# Streptomyces coelicolor SCO6749 (Histidine kinase/HSP90-like ATPase domain-containing protein)

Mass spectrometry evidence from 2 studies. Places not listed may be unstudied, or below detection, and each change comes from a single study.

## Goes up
  41 h vs 29 h after inoculation (after vs before phosphate depletion), in mycelium of Streptomyces coelicolor M145 from batch fermentations: 3.4× (n=3)

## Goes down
  strain 2H1I vs wild type, in Streptomyces coelicolor colonies grown on SFM agar: quantified only in Wild type (n=3)
  strain 8H1B vs wild type, in Streptomyces coelicolor colonies grown on SFM agar: 17× (n=3)
  strain 9H1A vs wild type, in Streptomyces coelicolor colonies grown on SFM agar: quantified only in Wild type (n=3)
  strain 9H1B vs wild type, in Streptomyces coelicolor colonies grown on SFM agar: 17× (n=3)